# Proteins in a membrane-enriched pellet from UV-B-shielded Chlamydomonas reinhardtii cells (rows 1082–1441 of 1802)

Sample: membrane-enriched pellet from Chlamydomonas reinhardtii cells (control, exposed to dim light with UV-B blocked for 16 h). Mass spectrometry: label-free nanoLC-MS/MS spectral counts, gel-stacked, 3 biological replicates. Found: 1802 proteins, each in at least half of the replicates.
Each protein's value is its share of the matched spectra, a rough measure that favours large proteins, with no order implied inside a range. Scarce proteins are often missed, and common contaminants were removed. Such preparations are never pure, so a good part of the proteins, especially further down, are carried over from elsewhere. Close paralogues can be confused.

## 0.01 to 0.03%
symbol	name
182392p	182392p
A0A2K3CVA0	Adenylyl-sulfate kinase
ARL3	ADP-ribosylation factor-like protein 3
beta-CA1	Carbonic anhydrase
Cds1	ATP-binding cassette half-transporter cadmium sensitive 1
CFAP52	Cilia- and flagella-associated protein 52
CHLREDRAFT_206018	Pescadillo homolog
CHLRE_01g001550v5	Translation initiation factor IF-3
CHLRE_01g004350v5	BRO1 domain-containing protein
CHLRE_01g005850v5	Corrinoid adenosyltransferase MMAB
CHLRE_01g007850v5	Uncharacterized protein
CHLRE_01g010400v5	Uncharacterized protein
CHLRE_01g012150v5	peptidylprolyl isomerase
CHLRE_01g012450v5	HECT-type E3 ubiquitin transferase
CHLRE_01g014350v5	Glutaredoxin-dependent peroxiredoxin
CHLRE_01g017050v5	Uncharacterized protein
CHLRE_01g024150v5	Uncharacterized protein
CHLRE_01g033832v5	DEAD box RNA helicase
CHLRE_01g034000v5	Importin N-terminal domain-containing protein
CHLRE_01g039900v5	ribonuclease Z
CHLRE_01g049900v5	Uncharacterized protein
CHLRE_01g050850v5	Serine/threonine-protein phosphatase
CHLRE_01g051000v5	Methyltransferase domain-containing protein
CHLRE_01g051100v5	SKI-interacting protein SKIP SNW domain-containing protein
CHLRE_01g058886v5	Uncharacterized protein
CHLRE_01g063267v5	Bystin
CHLRE_01g068377v5	CCAAT-binding factor domain-containing protein
CHLRE_01g069472v5	cysteine--tRNA ligase
CHLRE_02g073200v5	Threonine dehydratase
CHLRE_02g077550v5	Pherophorin domain-containing protein
CHLRE_02g079700v5	aspartate carbamoyltransferase
CHLRE_02g079800v5	Uncharacterized protein
CHLRE_02g082877v5	serine--tRNA ligase
CHLRE_02g084650v5	Importin N-terminal domain-containing protein
CHLRE_02g085900v5	Inositol-1-monophosphatase
CHLRE_02g086600v5	Uncharacterized protein
CHLRE_02g091050v5	Delta-aminolevulinic acid dehydratase
CHLRE_02g092900v5	GMP synthase [glutamine-hydrolyzing]
CHLRE_02g095121v5	RNA-binding S4 domain-containing protein
CHLRE_02g095146v5	Uncharacterized protein
CHLRE_02g098250v5	DUF2470 domain-containing protein
CHLRE_02g102450v5	Uncharacterized protein
CHLRE_02g103550v5	Uncharacterized protein
CHLRE_02g108850v5	Large ribosomal subunit protein bL17c
CHLRE_02g108900v5	EF-hand domain-containing protein
CHLRE_02g110250v5	J domain-containing protein
CHLRE_02g115200v5	Large ribosomal subunit protein uL15/eL18 domain-containing protein
CHLRE_02g117500v5	hexokinase
CHLRE_02g117900v5	Uncharacterized protein
CHLRE_02g118300v5	RNA helicase
CHLRE_02g143307v5	Clp ATPase C-terminal domain-containing protein
CHLRE_03g143947v5	SnoaL-like domain-containing protein
CHLRE_03g144164v5	Peptidase M50 domain-containing protein
CHLRE_03g145547v5	NADH-cytochrome b5 reductase
CHLRE_03g145647v5	Uncharacterized protein
CHLRE_03g145747v5	Chorismate synthase
CHLRE_03g145967v5	tRNA-binding domain-containing protein
CHLRE_03g146487v5	Uncharacterized protein
CHLRE_03g149250v5	Isocitrate lyase
CHLRE_03g156050v5	Ribosome-recycling factor, chloroplastic
CHLRE_03g156250v5	Ysc84 actin-binding domain-containing protein
CHLRE_03g164300v5	Uncharacterized protein
CHLRE_03g167250v5	Uncharacterized protein
CHLRE_03g168550v5	Amino acid transporter transmembrane domain-containing protein
CHLRE_03g171050v5	Glycoside hydrolase
CHLRE_03g173000v5	Uncharacterized protein
CHLRE_03g174300v5	Uncharacterized protein
CHLRE_03g175250v5	Squalene synthase
CHLRE_03g176400v5	Protein kinase domain-containing protein
CHLRE_03g176550v5	Protein arginine N-methyltransferase
CHLRE_03g176651v5	MPN domain-containing protein
CHLRE_03g177900v5	Metaxin
CHLRE_03g178250v5	NADH:ubiquinone oxidoreductase 13 kD-like subunit
CHLRE_03g178400v5	Uncharacterized protein
CHLRE_03g182600v5	Uncharacterized protein
CHLRE_03g190281v5	Uncharacterized protein
CHLRE_03g192350v5	Kelch repeat protein
CHLRE_03g199300v5	Activator of Hsp90 ATPase AHSA1-like N-terminal domain-containing protein
CHLRE_03g201100v5	AAA+ ATPase domain-containing protein
CHLRE_03g201400v5	PPM-type phosphatase domain-containing protein
CHLRE_03g202400v5	Mitochondrial carrier protein
CHLRE_03g203450v5	40S ribosomal protein S21
CHLRE_03g204601v5	Adenosine kinase
CHLRE_03g205800v5	Uncharacterized protein
CHLRE_03g206750v5	Uncharacterized protein
CHLRE_03g206929v5	Peptidase M50 domain-containing protein
CHLRE_03g207000v5	Uncharacterized protein
CHLRE_03g207825v5	Translation initiation factor eIF2B subunit gamma
CHLRE_03g208000v5	Single-stranded DNA binding protein Ssb-like OB fold domain-containing protein
CHLRE_03g208100v5	RNB domain-containing protein
CHLRE_04g215350v5	WD repeat-containing protein 75 second beta-propeller domain-containing protein
CHLRE_04g216950v5	beta-ketoacyl-[acyl-carrier-protein] synthase III
CHLRE_04g225350v5	GYF domain-containing protein
CHLRE_04g225400v5	Uncharacterized protein
CHLRE_04g226450v5	Pre-mRNA-processing factor 17
CHLRE_05g230850v5	Uncharacterized protein
CHLRE_05g232002v5	Acyl-coenzyme A oxidase
CHLRE_05g232200v5	NADH:ubiquinone reductase (non-electrogenic)
CHLRE_05g232752v5	Uncharacterized protein
CHLRE_05g234665v5	Beta-adaptin appendage C-terminal subdomain domain-containing protein
CHLRE_05g237400v5	diaminopimelate epimerase
CHLRE_05g241350v5	ABC transporter domain-containing protein
CHLRE_05g241750v5	Protein-serine/threonine kinase
CHLRE_05g243050v5	Thioredoxin domain-containing protein
CHLRE_05g244050v5	Uncharacterized protein
CHLRE_06g251100v5	Glycylpeptide N-tetradecanoyltransferase
CHLRE_06g257150v5	Uncharacterized protein
CHLRE_06g258700v5	Uncharacterized protein
CHLRE_06g260100v5	Uncharacterized protein
CHLRE_06g260850v5	Uncharacterized protein
CHLRE_06g262900v5	Phosphofructokinase domain-containing protein
CHLRE_06g272250v5	Pherophorin domain-containing protein
CHLRE_06g273000v5	Uncharacterized protein
CHLRE_06g278117v5	Haloacid dehalogenase
CHLRE_06g278172v5	R-SNARE protein, VAMP71-family
CHLRE_06g278175v5	Uncharacterized protein
CHLRE_06g278195v5	Uncharacterized protein
CHLRE_06g278211v5	Uncharacterized protein
CHLRE_06g278256v5	Uncharacterized protein
CHLRE_06g279850v5	NAD(P)-binding domain-containing protein
CHLRE_06g282500v5	Large ribosomal subunit protein uL23c
CHLRE_06g285150v5	L-ascorbate peroxidase
CHLRE_06g289300v5	Uncharacterized protein
CHLRE_06g291150v5	RNA helicase
CHLRE_06g291550v5	Uncharacterized protein
CHLRE_06g292700v5	Uncharacterized protein
CHLRE_06g295450v5	Uncharacterized protein
CHLRE_06g300550v5	Uncharacterized protein
CHLRE_06g302700v5	Uncharacterized protein
CHLRE_06g303300v5	Peptidyl-prolyl cis-trans isomerase CYP38-like PsbQ-like domain-containing protein
CHLRE_06g303700v5	Uncharacterized protein
CHLRE_06g304350v5	Uncharacterized protein
CHLRE_06g310100v5	Protein kinase domain-containing protein
CHLRE_07g314550v5	tRNA (guanine-N(7)-)-methyltransferase
CHLRE_07g321200v5	SET domain-containing protein
CHLRE_07g321300v5	YdbS-like PH domain-containing protein
CHLRE_07g324000v5	Uncharacterized protein
CHLRE_07g324600v5	AP complex subunit sigma
CHLRE_07g326250v5	Uncharacterized protein
CHLRE_07g330100v5	dolichyl-diphosphooligosaccharide--protein glycotransferase
CHLRE_07g331500v5	ATP-dependent Clp protease proteolytic subunit
CHLRE_07g333950v5	SM/Sec1-family protein
CHLRE_07g340050v5	Nuclear/nucleolar GTPase 2
CHLRE_07g349200v5	Uncharacterized protein
CHLRE_07g349350v5	Uncharacterized protein
CHLRE_07g350500v5	valine--tRNA ligase
CHLRE_07g353700v5	Uncharacterized protein
CHLRE_08g362650v5	Uncharacterized protein
CHLRE_08g364800v5	phosphoribosylformylglycinamidine synthase
CHLRE_08g365600v5	thiamine phosphate synthase
CHLRE_08g368500v5	Uncharacterized protein
CHLRE_08g368900v5	Alanine--tRNA ligase
CHLRE_08g370850v5	UBC core domain-containing protein
CHLRE_08g371450v5	Coatomer subunit zeta
CHLRE_08g371650v5	Uncharacterized protein
CHLRE_08g374800v5	tRNA (guanine-N(7)-)-methyltransferase non-catalytic subunit
CHLRE_08g375900v5	Eukaryotic translation initiation factor 2A
CHLRE_08g376100v5	3'(2'),5'-bisphosphate nucleotidase 1
CHLRE_08g378900v5	NADH-ubiquinone oxidoreductase chain 3
CHLRE_08g384900v5	Protein kinase domain-containing protein
CHLRE_08g385200v5	Small nuclear ribonucleoprotein E
CHLRE_08g385500v5	Alpha-amylase
CHLRE_09g386875v5	Uncharacterized protein
CHLRE_09g387000v5	Uncharacterized protein
CHLRE_09g387393v5	histone deacetylase
CHLRE_09g390615v5	Fungal lipase-type domain-containing protein
CHLRE_09g391652v5	Nucleolar complex protein 2
CHLRE_09g392430v5	Uncharacterized protein
CHLRE_09g392500v5	BAR domain-containing protein
CHLRE_09g393728v5	SET domain-containing protein
CHLRE_09g394450v5	RanBD1 domain-containing protein
CHLRE_09g394850v5	LrgB-like protein
CHLRE_09g395880v5	Uncharacterized protein
CHLRE_09g396363v5	Uncharacterized protein
CHLRE_09g396800v5	Uncharacterized protein
CHLRE_09g397200v5	Uncharacterized protein
CHLRE_09g400050v5	Uncharacterized protein
CHLRE_09g400627v5	Coenzyme Q-binding protein COQ10 START domain-containing protein
CHLRE_09g401900v5	VWFA domain-containing protein
CHLRE_09g402100v5	Uncharacterized protein
CHLRE_09g403900v5	HNH nuclease domain-containing protein
CHLRE_09g407600v5	Thiaminase-2/PQQC domain-containing protein
CHLRE_09g408200v5	Uncharacterized protein
CHLRE_09g409100v5	Uroporphyrinogen-III synthase
CHLRE_09g410250v5	Uncharacterized protein
CHLRE_09g415950v5	Large ribosomal subunit protein uL6 alpha-beta domain-containing protein
CHLRE_10g417950v5	Ribosome biogenesis protein BOP1 homolog
CHLRE_10g418450v5	Uncharacterized protein
CHLRE_10g419050v5	Uncharacterized protein
CHLRE_10g421600v5	threonine--tRNA ligase
CHLRE_10g421700v5	Glycerol-3-phosphate dehydrogenase
CHLRE_10g422300v5	thioredoxin-dependent peroxiredoxin
CHLRE_10g423300v5	Peptidase S9 prolyl oligopeptidase catalytic domain-containing protein
CHLRE_10g423500v5	heme oxygenase (biliverdin-producing)
CHLRE_10g426400v5	Thioredoxin domain-containing protein
CHLRE_10g428200v5	Uncharacterized protein
CHLRE_10g430000v5	Uncharacterized protein
CHLRE_10g431950v5	Protein kinase domain-containing protein
CHLRE_10g432400v5	Uncharacterized protein
CHLRE_10g432900v5	NADP-dependent oxidoreductase domain-containing protein
CHLRE_10g433000v5	glycine--tRNA ligase
CHLRE_10g438700v5	Small-subunit processome Utp12 domain-containing protein
CHLRE_10g439100v5	T-complex protein 1 subunit alpha
CHLRE_10g439600v5	Protein ROOT HAIR DEFECTIVE 3 homolog
CHLRE_10g443550v5	protein-serine/threonine phosphatase
CHLRE_10g445600v5	Bms1-type G domain-containing protein
CHLRE_10g447950v5	Uncharacterized protein
CHLRE_10g454734v5	Chlorophyll a-b binding protein, chloroplastic
CHLRE_10g458500v5	aspartate kinase
CHLRE_10g460050v5	Chloroplast Flu-like protein long form
CHLRE_10g461000v5	Uncharacterized protein
CHLRE_11g467640v5	Uncharacterized protein
CHLRE_11g467759v5	Uncharacterized protein
CHLRE_11g468950v5	Complex III subunit 9
CHLRE_11g480250v5	Fungal lipase-type domain-containing protein
CHLRE_12g484050v5	60S ribosomal protein L36
CHLRE_12g492600v5	FAS1 domain-containing protein
CHLRE_12g494350v5	Transmembrane 9 superfamily member
CHLRE_12g495300v5	1-(5-phosphoribosyl)-5-[(5-phosphoribosylamino)methylideneamino] imidazole-4-carboxamide isomerase HISN3, chloroplastic
CHLRE_12g498500v5	PDZ domain-containing protein
CHLRE_12g503650v5	Methyltransferase type 11 domain-containing protein
CHLRE_12g504200v5	Uncharacterized protein
CHLRE_12g510000v5	Uncharacterized protein
CHLRE_12g510300v5	UBC core domain-containing protein
CHLRE_12g510400v5	Uncharacterized protein
CHLRE_12g510850v5	Uncharacterized protein
CHLRE_12g511050v5	Uncharacterized protein
CHLRE_12g511850v5	Protein kinase domain-containing protein
CHLRE_12g512600v5	Large ribosomal subunit protein uL15/eL18 domain-containing protein
CHLRE_12g513150v5	DEK-C domain-containing protein
CHLRE_12g513500v5	Uncharacterized protein
CHLRE_12g513701v5	RNA helicase
CHLRE_12g513950v5	Uncharacterized protein
CHLRE_12g520550v5	Importin N-terminal domain-containing protein
CHLRE_12g521750v5	Nucleoporin Nup133/Nup155-like N-terminal domain-containing protein
CHLRE_12g527050v5	CRAL-TRIO domain-containing protein
CHLRE_12g528700v5	Uncharacterized protein
CHLRE_12g534250v5	Plastid lipid-associated protein/fibrillin conserved domain-containing protein
CHLRE_12g534700v5	peptidylprolyl isomerase
CHLRE_12g535851v5	Uncharacterized protein
CHLRE_12g540200v5	RNA helicase
CHLRE_12g540400v5	Uncharacterized protein
CHLRE_12g541250v5	Uncharacterized protein
CHLRE_12g544050v5	RRM domain-containing protein
CHLRE_12g546650v5	E2 ubiquitin-conjugating enzyme
CHLRE_12g549000v5	Pherophorin domain-containing protein
CHLRE_12g549100v5	RRM domain-containing protein
CHLRE_12g550700v5	phosphoribosylglycinamide formyltransferase 1
CHLRE_12g551800v5	Nudix hydrolase domain-containing protein
CHLRE_12g552850v5	GCVT N-terminal domain-containing protein
CHLRE_12g553100v5	Enhancer of mRNA-decapping protein 4 C-terminal domain-containing protein
CHLRE_12g555450v5	Inositol polyphosphate multikinase
CHLRE_12g557250v5	Dynamin N-terminal domain-containing protein
CHLRE_12g558100v5	Protein arginine N-methyltransferase domain-containing protein
CHLRE_12g560900v5	Amine oxidase domain-containing protein
CHLRE_13g562750v5	Uncharacterized protein
CHLRE_13g565650v5	Uncharacterized protein
CHLRE_13g566700v5	RRM domain-containing protein
CHLRE_13g568400v5	AAA+ ATPase domain-containing protein
CHLRE_13g568900v5	Uncharacterized protein
CHLRE_13g572900v5	oligopeptidase A
CHLRE_13g573400v5	Uncharacterized protein
CHLRE_13g577100v5	Acyl carrier protein
CHLRE_13g577450v5	glycerol-3-phosphate dehydrogenase
CHLRE_13g577850v5	Uncharacterized protein
CHLRE_13g579582v5	starch synthase
CHLRE_13g579901v5	Protease Do-like PDZ domain-containing protein
CHLRE_13g583550v5	Chloroplast vesicle-inducing protein in plastids 1
CHLRE_13g584200v5	Uncharacterized protein
CHLRE_13g585000v5	Methanethiol oxidase
CHLRE_13g586050v5	Thioredoxin domain-containing protein
CHLRE_13g586350v5	Photolyase/cryptochrome alpha/beta domain-containing protein
CHLRE_13g586916v5	Uncharacterized protein
CHLRE_13g590300v5	CYTH domain-containing protein
CHLRE_13g592150v5	DEAD-box ATP-dependent RNA helicase 21
CHLRE_13g603225v5	AAA+ ATPase domain-containing protein
CHLRE_13g608000v5	NAD(P)-binding domain-containing protein
CHLRE_14g608800v5	Chlorophyll b reductase
CHLRE_14g610501v5	Uncharacterized protein
CHLRE_14g611150v5	Sm protein B
CHLRE_14g614300v5	Inosine-5'-monophosphate dehydrogenase
CHLRE_14g625750v5	Uncharacterized protein
CHLRE_14g628702v5	Proteasome activator Blm10 mid region domain-containing protein
CHLRE_14g630400v5	NADP-dependent oxidoreductase domain-containing protein
CHLRE_14g632450v5	Kazal-like domain-containing protein
CHLRE_14g632767v5	Phosphotyrosine protein phosphatase I domain-containing protein
CHLRE_15g636800v5	Glutathione S-transferase
CHLRE_15g639308v5	RAP domain-containing protein
CHLRE_15g640250v5	60S ribosomal export protein NMD3
CHLRE_16g648350v5	proline dehydrogenase
CHLRE_16g652100v5	Methionine aminopeptidase 2
CHLRE_16g655150v5	Uncharacterized protein
CHLRE_16g656250v5	Uncharacterized protein
CHLRE_16g657550v5	Uncharacterized protein
CHLRE_16g659350v5	Uncharacterized protein
CHLRE_16g672300v5	HMG box domain-containing protein
CHLRE_16g674950v5	Amine oxidase domain-containing protein
CHLRE_16g675850v5	Acyl-CoA dehydrogenase
CHLRE_16g676550v5	Uncharacterized protein
CHLRE_16g679600v5	U2A'/phosphoprotein 32 family A C-terminal domain-containing protein
CHLRE_16g681238v5	TrmE-type G domain-containing protein
CHLRE_16g682300v5	40S ribosomal protein S26
CHLRE_16g683350v5	HotDog ACOT-type domain-containing protein
CHLRE_16g683550v5	Methionine synthase reductase
CHLRE_16g684300v5	Fanciful K+ uptake-b family transporter
CHLRE_16g685277v5	Uncharacterized protein
CHLRE_16g685573v5	Uncharacterized protein
CHLRE_16g685901v5	Importin N-terminal domain-containing protein
CHLRE_16g687182v5	SAM domain-containing protein
CHLRE_16g688050v5	Uncharacterized protein
CHLRE_16g691000v5	Elongation factor P
CHLRE_16g692400v5	Uncharacterized protein
CHLRE_16g694400v5	Mce/MlaD domain-containing protein
CHLRE_17g696700v5	Pherophorin domain-containing protein
CHLRE_17g697650v5	Prolyl endopeptidase
CHLRE_17g704850v5	adenine phosphoribosyltransferase
CHLRE_17g707900v5	Uncharacterized protein
CHLRE_17g710100v5	Ribosome biogenesis protein WDR12 homolog
CHLRE_17g710300v5	Pherophorin domain-containing protein
CHLRE_17g715500v5	Thioredoxin domain-containing protein
CHLRE_17g723250v5	Uncharacterized protein
CHLRE_17g726050v5	Ubiquitin carboxyl-terminal hydrolase
CHLRE_17g726850v5	TROVE domain-containing protein
CHLRE_17g729150v5	RRM domain-containing protein
CHLRE_17g729450v5	Chloride channel protein
CHLRE_17g734450v5	Uncharacterized protein
CHLRE_17g742200v5	Regulator of chromosome condensation
CHLRE_17g742300v5	glutathione transferase
CHLRE_17g744897v5	Uncharacterized protein
CHLRE_19g750847v5	Band 7 domain-containing protein
CHLRE_24g755497v5	Uncharacterized protein
CHLRE_50g761447v5	SAM-dependent MTase RsmB/NOP-type domain-containing protein
clpP	ATP-dependent Clp protease proteolytic subunit
CRD1	Magnesium-protoporphyrin IX monomethyl ester [oxidative] cyclase 1, chloroplastic
CrMRP2	Putative ABC transporter
DLA3p	Dihydrolipoamide acetyltransferase component of pyruvate dehydrogenase complex
ECT	ethanolamine-phosphate cytidylyltransferase
EZY10	Adrenodoxin reductase
Fer1	Ferritin
FLA10	Kinesin-like protein FLA10
GATA	Glutamyl-tRNA(Gln) amidotransferase subunit A, chloroplastic/mitochondrial
GP1	Vegetative cell wall protein gp1
IDA4	28 kDa inner dynein arm light chain, axonemal
IFT172	Intraflagellar transport protein 172
IFT81	Intraflagellar transport protein 81
NBP35	Cytosolic Fe-S cluster assembly factor NBP35
ND4	NADH-ubiquinone oxidoreductase chain 4
P05434	Caltractin
petC	Cytochrome b6-f complex iron-sulfur subunit, chloroplastic
plc	Phosphoinositide phospholipase C
PSAE	Photosystem I reaction center subunit IV, chloroplastic
psbW	Photosystem II reaction center W protein, chloroplastic
Q32065	Uncharacterized 341.7 kDa protein in psbD-psbC intergenic region
rpl16	Large ribosomal subunit protein uL16c
rpl23	Large ribosomal subunit protein uL23c
rps19	Small ribosomal subunit protein uS19c
Sac3	Sulfur stress regulator
SPS1p	thermospermine synthase
TLA1	Chlorophyll antenna size regulatory protein
TRXf1	Thioredoxin f1